Title: hemA (Glutamyl-tRNA reductase) in Escherichia coli

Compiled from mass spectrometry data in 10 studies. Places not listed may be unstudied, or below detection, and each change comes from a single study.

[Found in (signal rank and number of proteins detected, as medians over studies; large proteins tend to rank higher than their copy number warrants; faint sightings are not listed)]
cultured cells (Escherichia coli with Escherichia virus T7); #1400 of 2700 (1 study)
cultured cells; #1400 of 2200 (6 studies, 740 to 1500)

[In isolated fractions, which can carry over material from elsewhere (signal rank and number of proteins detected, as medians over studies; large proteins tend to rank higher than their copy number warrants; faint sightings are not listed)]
cultured cells, protein aggregates; #550 of 2400 (1 study)
cultured cells, membrane vesicles, gradient fraction 4; #570 of 2000 (1 study)

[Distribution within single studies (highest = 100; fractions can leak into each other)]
fractions of cultured cells: membrane vesicles, gradient fraction 4 100, membrane vesicles, gradient fraction 3 98, membrane vesicles, gradient fraction 2 88, membrane vesicles, gradient fraction 5 83, down to membrane vesicles, gradient fraction 8 53

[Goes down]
Escherichia coli K-12 cells | editing-deficient IleRS vs wild-type IleRS, both with clpB deletion and valine added | 1.6x (n=4)
Escherichia coli K-12 cells | valine added vs no addition, editing-deficient IleRS with clpB deletion | 1.7x (n=4)
Escherichia coli K-12 cells | norvaline added vs no addition, editing-deficient IleRS with clpB deletion | 1.6x (n=4)
Escherichia coli K-12 cells | norvaline added vs no addition, editing-deficient IleRS | 1.6x (n=4)
Escherichia coli K-12 MG1655 cells grown in Gutnick minimal medium and nitrogen-starved for 24 h | hfq deletion vs wild type | 1.4x (n=3)
Escherichia coli BW25113 cells grown in Mueller Hinton broth, stationary phase | tolC ybjP double deletion vs wild type, stationary phase | 2.4x (n=3)